# Sus scrofa ARPIN (Arpin)

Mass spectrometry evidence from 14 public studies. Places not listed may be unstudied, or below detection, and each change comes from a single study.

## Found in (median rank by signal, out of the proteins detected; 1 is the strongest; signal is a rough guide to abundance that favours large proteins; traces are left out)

endometrium — no. 1200 of 5100 (1 study)
lung — no. 1600 of 6100 (1 study)
lung — no. 1600 of 4600 (1 study)
pancreatic ductal organoids — no. 2300 of 8300 (1 study)
liver — no. 2000 of 5600 (1 study)
ileum — no. 1500 of 3300 (1 study)
distal colon — no. 1600 of 3200 (1 study)
cerebral cortex — no. 2000 of 4600 (1 study)
lung lower lobe — no. 1800 of 3200 (1 study)
pancreas — no. 2600 of 6500 (2 studies, 2200 to 3100)
lung upper lobe — no. 1900 of 2900 (1 study)
anterior pituitary cells — no. 2800 of 6400 (1 study)
longissimus dorsi muscle — no. 2600 of 5100 (1 study)
kidney — no. 2200 of 3300 (1 study)
caudate nucleus — no. 3000 of 5100 (1 study)
pituitary gland — no. 3500 of 6400 (1 study)

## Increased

6 months vs 0 months old, large-body Lijiang pigs, in longissimus dorsi muscle of large-body Lijiang pigs: 2.2-fold (n=3)